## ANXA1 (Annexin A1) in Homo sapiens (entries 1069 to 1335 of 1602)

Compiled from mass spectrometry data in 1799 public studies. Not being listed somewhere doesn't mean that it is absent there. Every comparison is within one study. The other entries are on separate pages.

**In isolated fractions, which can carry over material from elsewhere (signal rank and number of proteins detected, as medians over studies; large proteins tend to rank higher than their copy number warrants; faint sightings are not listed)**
LoVo cells, extracellular vesicles	#170 of 2000 (1 study)
MDA-MB-231 cells, perchloric acid-soluble fraction	#88 of 540 (1 study)
urine, extracellular vesicles	#140 of 1300 (10 studies, middle half 110 to 310)
cerebral cortex, microvessels	#300 of 6100 (1 study)
MDA-MB-231 cells, culture medium	#200 of 2700 (3 studies, 82 to 290)
HEK293F cells, cytoplasm	#300 of 5700 (1 study)
bone marrow mesenchymal stromal cells, culture medium	#170 of 1900 (1 study)
H1299 cells, nuclear inclusions	#230 of 3300 (1 study)
hemodialysis filter membrane eluate, eluate	#130 of 1000 (1 study)
786-O cells, extracellular vesicles	#100 of 690 (1 study)
IMR-90 cells, insoluble fraction	#340 of 7300 (1 study)
U251 cells, culture medium	#57 of 200 (1 study)
KM12L4a cells, culture medium	#210 of 2700 (1 study)
mesenchymal stromal cells, extracellular vesicles	#190 of 2200 (1 study)
H522 cells, culture medium	#140 of 1300 (1 study)
SUIT-2 cells, culture medium	#180 of 1900 (1 study)
CD4+ T cells, cell surface	#85 of 420 (1 study)
amniotic mesenchymal stem cells, culture medium	#130 of 970 (1 study)
Huh7 cells, polysomes	#140 of 1100 (1 study)
Jurkat cells, extracellular vesicles	#240 of 3100 (2 studies, 140 to 340)
T98G cells, culture medium	#92 of 450 (1 study)
H1703 cells, culture medium	#140 of 1100 (1 study)
BEAS-2B cells, nucleus	#260 of 3600 (1 study)
placenta, culture medium	#85 of 360 (1 study)
BxPC-3 cells, culture medium	#230 of 2600 (1 study)
SW480 cells, culture medium	#330 of 5100 (1 study)
U2OS cells, nucleus	#250 of 3100 (1 study)
prefrontal cortex, large extracellular vesicles	#150 of 1100 (1 study)
glioblastoma cells, culture medium	#220 of 2400 (1 study)
monocyte-derived macrophages, culture medium	#140 of 930 (1 study)
aorta, anion exchange late peak	#160 of 1200 (1 study)
fibroblasts, culture medium	#110 of 510 (2 studies, 82 to 130)
bone marrow, extracellular vesicles	#140 of 950 (1 study)
HCT116 cells, culture medium	#230 of 2400 (2 studies, 57 to 410)
cancer-associated myofibroblasts, culture medium	#150 of 1000 (1 study)
AsPC-1 cells, culture medium	#180 of 1300 (1 study)
amniotic fluid, depleted of abundant proteins (Homo sapiens with Human cytomegalovirus)	#150 of 960 (1 study)
HF-TERT fibroblasts, cell surface (Homo sapiens with human cytomegalovirus)	#200 of 1700 (1 study)
pancreatic stellate cells, cell surface	#210 of 1800 (1 study)
retina, RIPA buffer extract	#330 of 4600 (1 study)
16HBE14o- cells, extracellular vesicles	#150 of 830 (1 study)
adipose-derived mesenchymal stromal cells, culture medium	#150 of 880 (3 studies, 120 to 220)
bone marrow mesenchymal stem cells, culture medium	#150 of 870 (1 study)
palmar fascia, decellularized extracellular matrix	#110 of 430 (1 study)
atherosclerotic plaque, culture medium	#110 of 470 (1 study)
C-33 A cells, cytoplasm	#250 of 2300 (1 study)
monocyte-derived macrophages, cell surface	#160 of 890 (1 study)
kidney organoids, extracellular matrix	#320 of 3500 (1 study)
HCT116 cells, mitochondria	#280 of 2700 (1 study)
PC-3 cells, extracellular vesicles	#170 of 1000 (3 studies, 66 to 170)
prefrontal cortex, small extracellular vesicles	#120 of 510 (1 study)
vascular smooth muscle cells, extracellular matrix	#120 of 480 (1 study)
blood vessel organoids, secretome	#120 of 510 (1 study)
MIA PaCa-2 cells, culture medium	#280 of 2500 (3 studies, 61 to 280)
aorta, anion exchange early peak	#190 of 1200 (1 study)
pancreatic stellate cells, culture medium	#250 of 2100 (1 study)
HEK293 cells, mitochondria	#390 of 5000 (2 studies, 120 to 670)
pancreatic ductal adenocarcinoma cells, secretome	#320 of 3100 (1 study)
K562 cells, lysosomal insoluble fraction	#350 of 3600 (1 study)
monocytes, cell surface	#130 of 500 (1 study)
breast fibroblasts, extracellular vesicles	#200 of 1100 (1 study)
brain microvessels, microvessels	#240 of 1600 (1 study)
H1975 cells, culture medium	#210 of 1200 (1 study)
U2OS cells, mitochondria	#280 of 2100 (1 study)
H69AR cells, membranes	#180 of 830 (1 study)
3D bone model, culture medium	#300 of 2300 (1 study)
OVCAR-8 cells, cell surface	#240 of 1300 (1 study)
blood plasma, depleted of abundant proteins	#180 of 760 (5 studies, 46 to 370)
MCF7 cells, extracellular vesicles	#340 of 2600 (1 study)
HEK293 cells, extracellular vesicles	#180 of 770 (1 study)
MDA-MB-231 cells, nucleus	#450 of 4600 (1 study)
blood, depleted of abundant proteins	#180 of 710 (1 study)
iPSC-derived motor neurons, synaptosomes	#390 of 3300 (1 study)
brain microvascular endothelial cells, culture medium	#280 of 1700 (1 study)
endometrial tumor, extracellular vesicles	#210 of 900 (1 study)
HaCaT cells, cell surface	#240 of 1100 (1 study)
endometrial stromal cells, culture medium	#180 of 620 (1 study)
leukocyte- and platelet-rich fibrin, culture medium	#220 of 900 (1 study)
induced pluripotent stem cells, mitochondria-enriched membranes	#430 of 3300 (1 study)
mesenchymal stem cells, culture medium	#230 of 950 (1 study)
PANC-1 cells, extracellular vesicles	#380 of 2500 (1 study)
K562 cells, SMA-resistant membranes	#200 of 710 (1 study)
HNSCC cell lines, culture medium	#430 of 3000 (1 study)
retina, lysis buffer extract	#530 of 4400 (1 study)
T24 cells, extracellular matrix	#240 of 880 (1 study)
RKO cells, culture medium	#380 of 2200 (1 study)
MDA-MB-231 cells, mitochondria	#370 of 2100 (1 study)
Man-13 embryonic stem cells, culture medium	#400 of 2300 (1 study)
MOLM-14 cells, extracellular vesicles	#440 of 2800 (1 study)
frontal cortex, sarkosyl-insoluble fraction	#330 of 1400 (2 studies, 91 to 570)
lung, insoluble fraction	#330 of 1400 (1 study)
plasma cells, cell surface	#530 of 3500 (1 study)
dermal fibroblasts, extracellular matrix	#340 of 1400 (1 study)
LNCaP cells, extracellular vesicles	#590 of 3800 (1 study)
MIA PaCa-2 cells, soluble fraction	#430 of 2000 (1 study)
HEK293 cells, nucleus	#340 of 1200 (1 study)
ARPE-19 cells, late endosomes	#480 of 2400 (1 study)
colorectal cancer organoids, culture medium	#610 of 3700 (1 study)
MIA PaCa-2 cells, cell surface	#370 of 1300 (1 study)
C91/PL cells, virions (Homo sapiens with Human T-lymphotropic virus 1)	#460 of 2100 (1 study)
NLF cells, plasma membrane	#680 of 4300 (1 study)
HL-60 cells, SMA-resistant membranes	#390 of 1400 (1 study)
hippocampus, RIPA buffer extract	#710 of 4200 (1 study)
ARPE-19 cells, early endosomes	#570 of 2600 (1 study)
PANC-1 cells, culture medium	#540 of 2200 (2 studies, 240 to 830)
K562 cells, mitochondria	#640 of 3100 (1 study)
COLO 205 cells, culture medium	#540 of 2200 (1 study)
trophectoderm stem cells, nanovesicles	#530 of 2100 (1 study)
HAP1 cells, nucleus	#540 of 2100 (1 study)
N/TERT keratinocytes, cell surface	#640 of 2800 (1 study)
PC-3 cells, membranes	#820 of 4600 (1 study)
K562 cells, lysosomes	#750 of 3700 (1 study)
U2OS cells, microtubule-enriched residue	#660 of 2800 (1 study)
foreskin fibroblasts, nucleus	#870 of 4500 (1 study)
U937 cells, culture medium	#600 of 2100 (1 study)
liver, RIPA-soluble fraction	#620 of 2200 (1 study)
brain white matter, myelin	#900 of 4600 (1 study)
glomerulus, cellular fraction	#650 of 2300 (1 study)
Expi293F cells, extracellular vesicles	#740 of 2900 (1 study)
liver, microsomes	#890 of 3800 (1 study)
HEK293F cells, cytosol	#830 of 2900 (1 study)
angular gyrus, Sarkosyl-soluble fraction	#980 of 4000 (1 study)
hippocampus, lysis buffer extract	#1000 of 4300 (1 study)
cerebral cortex, synaptoneurosomes	#1100 of 5400 (1 study)
HEK293T cells, extracellular vesicles	#1000 of 4200 (1 study)
neuroblastoma xenograft, plasma membrane	#1200 of 4300 (1 study)
HEK293F cells, nucleus	#1500 of 5100 (1 study)
angular gyrus, sarkosyl-insoluble fraction	#2200 of 7500 (1 study)

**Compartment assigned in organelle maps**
cytosol	U2OS cells, Flp-In 293 cells, HFFF2 cells, HEK293 cells, SGBS adipocytes, SGBS preadipocytes, THP-1 cells, HaCaT cells, CFBE41o- cells, A549 cells
cytoplasm	MRC-5 cells, fibroblasts, liver, HCT116 cells

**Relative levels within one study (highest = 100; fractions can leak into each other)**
pleura cancer cell lines 100, thyroid cancer cells 84, central nervous system cancer cell lines 84, kidney cancer cell lines 69, down to prostate cancer cell lines 13
HBMEC/ciB cells plasma membrane 100, HBMEC/ciB cells crude membranes 66, hCMEC/D3 cells plasma membrane 64, hCMEC/D3 cells crude membranes 46
HCC70 cells 100, HCC1937 cells 84, BT-549 cells 73, HCC1954 cells 62, down to LCC2 cells 16
HCC1143 cells 100, HCC38 cells 82, SUM149PT cells 54, MDA-MB-157 cells 52, down to T47D cells 16
HCC2157 cells 100, HCC1937 cells 78, SUM185PE cells 47, MDA-MB-231 cells 40, down to MDA-MB-453 cells 19
BxPC-3 cells 100, HPNE cells 88, PANC-1 cells 8
neural progenitor cells 100, cortical neurons 19, induced pluripotent stem cells 1
foreskin fibroblasts 100, embryoid bodies 36, induced pluripotent stem cells 13
HT-29 cells 100, induced pluripotent stem cells 26, RKO cells 9
foreskin fibroblasts 100, embryoid bodies 31, embryonic stem cells 13
foreskin fibroblasts 100, embryoid bodies 56, embryonic stem cells 20
A-498 cells 100, ECRF24 cells 39, ACHN cells 26, Caki-2 cells 24, down to Caki-1 cells 9
HCC1937 cells 100, MCF7 cells 10, BT-20 cells 9, MDA-MB-415 cells 4, down to T47D cells 1
dermal fibroblasts extracellular vesicles 100, adipose-derived mesenchymal stromal cells extracellular vesicles 98, adipose-derived mesenchymal stromal cells culture medium 3, dermal fibroblasts culture medium 1
KG-1a cells 100, UT-7 cells 65, PLB-985 cells 54, KG-1 cells 50, down to RS4;11 cells 1
A375 cells 100, RPMI-7951 cells 39, SH-4 cells 21, SK-MEL-3 cells 15, down to SK-MEL-1 cells 1
TALL-104 cells 100, MOLT-14 cells 88, MOLT-13 cells 84, CCRF-CEM cells 84, down to MHH-CALL-2 cells 2
MDA-MB-231 cells extracellular vesicles 100, ZR-75 cells extracellular vesicles 10, MCF7 cells extracellular vesicles 4, MDA-MB-453 cells extracellular vesicles 2
KYSE-270 cells 100, SU.86.86 cells 94, COR-L24 cells 1
Hs 766T cells 100, MIA PaCa-2 cells 75, PL45 cells 64, AsPC-1 cells 29
foreskin fibroblasts 100, 2102Ep cells 26, embryonic stem cells 2
HUVEC 100, iPSC-derived endothelial cells 77, induced pluripotent stem cells 1
fractions of trophectoderm stem cells: extracellular vesicles 100, whole 77, nanovesicles 3
CAL-33 cells 100, SK-N-AS cells 22, Jurkat cells 6, HEK293T cells 1
adipocytes 100, white adipose tissue 58, stromal vascular fraction 42
RPE1 cells 100, HCT116 cells 82, U2OS cells 79, HEK293T cells 6
SNU-387 cells 100, HuH-1 cells 24, SNU-182 cells 17, HLE cells 9, down to HepG2 cells 1
NCI-H1975 cells 100, K562 cells 71, LPS141 cells 65, SK-MEL-147 cells 62, down to MCF7 cells 1
pancreatic cancer cell lines culture medium 100, cancer-associated fibroblasts culture medium 46, lung cancer cell lines culture medium 34, colorectal cancer cell lines culture medium 26
MIA PaCa-2 cells 100, Panc 10.05 cells 49, SW1990 cells 48, HPAC cells 30, down to PANC-1 cells 6
A549 cells 100, GAMG cells 58, K562 cells 26, U2OS cells 22, down to LNCaP cells 1
SNU-387 cells 100, HuH-1 cells 24, SNU-182 cells 17, PH5CM-LTb1 cells 10, down to HepG2 cells 1
NCI-H1975 cells culture medium 100, NCI-H23 cells culture medium 27, NCI-H1437 cells culture medium 16
GIN31 cells 100, astrocytes 81, GIN28 cells 64, GIN8 cells 32
astrocytes membranes 100, GIN31 cells membranes 76, GIN28 cells membranes 70, GIN8 cells membranes 39
pancreatic stellate cells 100, PANC-1 and stellate cell co-culture 48, PANC-1 cells 32
pancreatic stellate cells 100, PANC-1 and stellate cell co-culture 34, PANC-1 cells 19
SK-OV-3 cells 100, NIH:OVCAR-3 cells 98, KURAMOCHI cells 82, OVSAHO cells 41, down to A2780 cells 2
gastric tumor tissue 100, gastric tumor stroma 69, gastric tumor tissue immune cells 35
K562 cells 100, MOLM-16 cells 37, NOMO-1 cells 19
fractions of aorta: whole extract 100, anion exchange early peak 16, anion exchange late peak 13
fractions of aorta: whole extract 100, heparin cation exchange peak 46, anion exchange late peak 15

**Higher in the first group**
PeS-9 (4 µM, 48 h) vs DMSO vehicle — human 22Rv1 prostate cancer cells — 2.9x (n=3)
doxycycline-induced EWSR1-FLI1 knockdown vs untreated — human A673 Ewing sarcoma cells with doxycycline-inducible EWSR1-FLI1 shRNA — 2.3x (n=3)
TGS1 knockdown vs control shRNA — human acute myeloid leukaemia cells — 1.8x (n=3)
about 31-33 weeks vs about 20 weeks of gestation — albumin-depleted amniotic fluid from pregnant women — 2.1x (n=7)
about 31-33 weeks vs about 26 weeks of gestation — albumin-depleted amniotic fluid from pregnant women — 1.8x (n=7)
Alzheimer's disease vs age-matched controls — angular gyrus of human brain, sarkosyl-insoluble fraction — 1.8x (n=44)
ML-792 (SUMOi) vs DMSO, 24 h after induction — chromatin fraction of human BLaER1 cells — 4.8x (n=3)
7 days storage vs immediate processing, citrate tube — large extracellular vesicles isolated from blood plasma of healthy adults — 19x (n=3)
active MSC-EV preparations vs platelet lysate EV control — extracellular vesicles from conditioned medium of human bone marrow mesenchymal stromal cells vs extracellular vesicles prepared from unconditioned platelet lysate-supplemented culture medium — 2.4x (n=3)
c9+FTLD-TDP vs healthy control — brain tissue from human donors — 2.3x (n=10)
prototypic OROV BeAn infection vs mock — brain organoids derived from human induced pluripotent stem cells — 1.6x (n=3)
COPD patients vs healthy controls — extracellular vesicles isolated by size-exclusion chromatography from bronchoalveolar lavage fluid of adults — 2.1x (n=11)
RS-35d (20 µM, 24 h) vs DMSO vehicle — human BxPC-3 pancreatic ductal adenocarcinoma cells — 1.7x (n=3)
SARS-CoV-2 infection (24 h) vs mock — human Calu-3 cells — 2.6x (n=3)
TWS119 (7 µmol/L) vs DMSO — chronically stimulated human primary CD8+ T cells expanded in culture — 1.8x (n=3)
day 25 vs day 0 of differentiation — human cerebral organoids derived from stem cells — 1.5x (n=4)
day 70 vs day 0 of differentiation — human cerebral organoids derived from stem cells — 2x (n=4)
day 120 vs day 0 of differentiation — human cerebral organoids derived from stem cells — 2.2x (n=4)
subarachnoid hemorrhage vs control — cerebrospinal fluid from human patients — 2x (n=4)
doxycycline-induced EWSR1-FLI1 knockdown vs untreated — human CHLA-10 Ewing sarcoma cells with doxycycline-inducible EWSR1-FLI1 shRNA — 1.6x (n=3)
colorectal cancer vs adenoma — colorectal carcinoma tissue vs colorectal adenoma tissue — 1.6x (n=30)
cortical organoids (BrainPhys medium) vs undifferentiated iPSCs — 10-week cortical organoids differentiated from human induced pluripotent stem cells vs human induced pluripotent stem cells (UCLiOO017-A-1 line) — 2.3x (n=3)
Plasmax vs DMEM culture medium — human CRL-1620 brain cancer cells — 1.6x (n=3)
p62 knockdown vs control shRNA — cultured human cancer cells carrying mutant p53 R273H — 1.7x (n=2)
p53 and p62 double knockdown vs control shRNA — cultured human cancer cells carrying mutant p53 R273H — 2x (n=2)
cysteine vs untreated — human cultured cells — 2.4x (n=3)
60 days of differentiation vs undifferentiated stem cells — human neocortex-derived neuroepithelial stem cell cultures — 1.6x (n=3)
120 days of differentiation vs undifferentiated stem cells — human neocortex-derived neuroepithelial stem cell cultures — 1.7x (n=2)
embryoid bodies vs iPSCs — embryoid bodies differentiated from human hi12 iPSCs vs human hi12 induced pluripotent stem cells — 2.7x (n=3)
embryoid body differentiation vs undifferentiated stem cells — embryoid bodies differentiated from human H9 embryonic stem cells vs human H9 embryonic stem cells — 2.2x (n=3)
embryoid body differentiation vs undifferentiated stem cells — embryoid bodies differentiated from human HS980 embryonic stem cells vs human HS980 embryonic stem cells — 2.7x (n=3)
doxycycline-induced EWSR1-FLI1 knockdown vs untreated — human EW-1 Ewing sarcoma cells with doxycycline-inducible EWSR1-FLI1 shRNA — 2.1x (n=3)
doxycycline-induced EWSR1-FLI1 knockdown vs untreated — human EW-24 Ewing sarcoma cells with doxycycline-inducible EWSR1-FLI1 shRNA — 1.7x (n=3)
doxycycline-induced EWSR1-ERG knockdown vs untreated — human EW-3 Ewing sarcoma cells with doxycycline-inducible EWSR1-ERG shRNA — 3.4x (n=3)
doxycycline-induced EWSR1-FLI1 knockdown vs untreated — human EW-7 Ewing sarcoma cells with doxycycline-inducible EWSR1-FLI1 shRNA — 1.6x (n=3)
neoplastic parenchyma vs histologically healthy acinar parenchyma — microdissected parenchymal regions of pancreas from pancreatic ductal adenocarcinoma patients — 2.1x (n=9)
Alzheimer's disease (Braak 4-6) vs non-demented controls (Braak 0-3) — frontal cortex tissue homogenates from human donors — 1.5x (n=30)
cerebral amyloid angiopathy vs non-demented controls (Braak 0-3) — frontal cortex tissue homogenates from human donors — 2x (n=5)
C9ORF72 frontotemporal dementia vs control — synaptosomes from postmortem human frontal cortex — 3x (n=10)
differentiated glioma cells vs glioma stem-like cells — conditioned medium of patient-derived human glioblastoma cell lines MGG4, MGG6 and MGG8 — 17x (n=3)
KRAS G13D vs wild-type KRAS expression — human HEK293 Flp-In T-REx cells with tetracycline-induced KRAS-APEX2 fusion — 3.1x (n=3)
MRPS27 knockout vs wild type — human HEK293 cells — 3.3x (n=4)
MRPS31 knockout vs wild type — human HEK293 cells — 4.3x (n=4)
MFN2 knockout vs wild type — human HEK293 cells — 2.7x (n=5)
COX6B1 knockout vs wild type — human HEK293 cells — 15x (n=3)
ATP5F1B knockout vs wild type — human HEK293 cells — 13x (n=3)
SDHA knockout vs control — human HEK293 cells — 2.4x (n=3)
hypoxia (1% O2, 1 week) vs normoxia (21% O2) — human HEK293 wild-type cells — 1.7x (n=3)
doxycycline-induced SPG7 E409Q vs uninduced (DMSO) — human HEK cells with inducible His-tagged SPG7 — 1.9x (n=5)
chronic heat stress 39 °C for 4 days vs 37 °C, wild type — human HEK293T cells — 2.1x (n=3)
chronic heat stress 39 °C for 1 day vs 37 °C, Hsp90α knockout — human HEK293T cells — 1.7x (n=3)
chronic heat stress 39 °C for 4 days vs 37 °C, Hsp90α knockout — human HEK293T cells — 5.7x (n=3)
chronic heat stress 39 °C for 4 days vs 37 °C, Hsp90β knockout — human HEK293T cells — 5.2x (n=3)
CRISTA (SMIM26) knockout vs scramble control — mitochondria isolated from human HEK293T cells — 7.6x (n=4)
DMAC1 knockout vs wild type — human HEK293T cells — 7.5x (n=3)
FOXRED1 knockout vs wild type — human HEK293T cells — 2.6x (n=3)
NDUFA8 knockout vs wild type — human HEK293T cells — 3.8x (n=3)
NDUFAF1 knockout vs wild type — human HEK293T cells — 5.1x (n=3); this study has 5 more such comparisons
15 µM BI8626 (24 h) vs DMSO vehicle — human HEK293T cells — 1.9x (n=4)
MG132 vs DMSO in cysteine-free medium — human HEK293T cells — 1.6x (n=4)
PNPLA3-I148M vs wild-type PNPLA3 — human Hep3B hepatoma cells with endogenous PNPLA3 (HiBiT-tagged) — 1.7x (n=8)
middle-dose deoxynivalenol vs DMSO vehicle — differentiated human HepaRG hepatocyte-like cells — 1.5x (n=4)
high-dose deoxynivalenol vs DMSO vehicle — differentiated human HepaRG hepatocyte-like cells — 1.9x (n=4)
day 12 of hepatogenic differentiation vs day 0 undifferentiated — human induced pluripotent stem cells undergoing hepatogenic differentiation — 7.6x (n=4)
HNF4A DNA-binding domain deletion vs wild type, at day 16 — immature hepatocytes (day 16 of differentiation) derived from human embryonic stem cells — 1.5x (n=4)
two weeks vs one week in culture, untreated — 3D spheroids of primary human hepatocytes — 3.3x (n=3)
serum-free substitute vs fetal bovine serum at seeding, 1 week culture — 3D spheroids of primary human hepatocytes — 5.4x (n=4)
serum-free substitute vs fetal bovine serum at seeding, 2 weeks culture — 3D spheroids of primary human hepatocytes — 2.5x (n=4)
serum-free substitute vs fetal bovine serum at seeding, 3 weeks culture — 3D spheroids of primary human hepatocytes — 2.3x (n=4)
venetoclax-azacitidine resistant subline vs parental — human HL-60 acute myeloid leukemia cells — 2.3x (n=4)
sodium butyrate (0.5 mM, 5 days) vs undifferentiated — human HL-60 clone 15 cells — 1.8x (n=4)
sodium butyrate plus IL-5 (5 days) vs undifferentiated — human HL-60 clone 15 cells — 2.4x (n=4)
ionizing radiation-induced senescence vs proliferating cells — human hTERT RPE-1 retinal pigment epithelial cells — 1.5x (n=4)
MERS-CoV infection (24 h) vs mock — human Huh7 hepatoma cells — 1.6x (n=3)
SARS-CoV infection (24 h) vs mock — human Huh7 hepatoma cells — 1.6x (n=3)
SARS-CoV infection (48 h) vs mock — human Huh7 hepatoma cells — 1.5x (n=3)
10 µM DUBTAC A1 (48 h) vs DMSO — human Huh7 cells — 1.7x (n=3)
day 7 vs day 0 of differentiation — human imBMEP-A immortalized bone marrow erythroid progenitor cells — 440x (n=8)
replicative senescent vs proliferative — NP-40-insoluble fraction of human IMR90 lung fibroblasts — 1.7x (n=4)
replicative senescent vs proliferative, both ATP-supplemented — NP-40-soluble fraction of human IMR90 lung fibroblasts — 1.7x (n=4)
induced hepatocytes vs iPSCs, both control — induced hepatocytes differentiated from human iPSCs in culture vs human induced pluripotent stem cells — 2.3x (n=5)
Ngn2-induced neurons (18 days) vs hiPSCs — human hiPSC-derived Ngn2-induced neurons vs human hiPSCs — 27x (n=2)
day 60 vs day 5 of maturation, wild type — human iPSC-derived cardiomyocytes — 5x (n=3)
day 60 vs day 5 of maturation, cTnC D65A mutant — human iPSC-derived cardiomyocytes — 8.3x (n=3)
iPSC-derived endothelial cells (day 21) vs undifferentiated iPSCs — human iPSC-derived endothelial cells vs human induced pluripotent stem cells — 430x (n=3)
day 17 of differentiation vs day 0 — human induced pluripotent stem cells differentiated into keratinocytes in culture — 55x (n=5)
IL-4 (48 h) vs untreated — macrophages differentiated from human induced pluripotent stem cells — 1.6x (n=3)
HSV-1 (MOI 0.1, 5 days) vs mock infection — human iPSC-derived (KOLF2.1J) neurons differentiated for 21 days — 2x (n=3)
HSV-1 (MOI 1, 5 days) vs mock infection — human iPSC-derived (KOLF2.1J) neurons differentiated for 21 days — 1.7x (n=3)
day 4 of differentiation vs day 0 iPSCs — human Ff-I01 iPSCs differentiated into hepatocyte-like cells in 2D culture — 3.5x (n=2)
day 17 of differentiation vs day 0 iPSCs — human Ff-I01 iPSCs differentiated into hepatocyte-like cells in 2D culture — 2.9x (n=2)
day 21 of differentiation vs day 0 iPSCs — human Ff-I01 iPSCs differentiated into hepatocyte-like cells in 2D culture — 5x (n=3)
apical-out suspension culture vs Matrigel culture, both in differentiation medium for 6 days — human jejunal enteroids derived from adult stem cells — 2.4x (n=4)
chronic BRAF-inhibitor resistant vs parental, both DMSO-treated — human K029A melanoma cells — 22x (n=3)
ATP6V1E1 knockdown vs non-targeting control — lysosomes isolated by Lyso-IP from human K562 CRISPRi cells (total lysosomal extract) — 1.7x (n=3)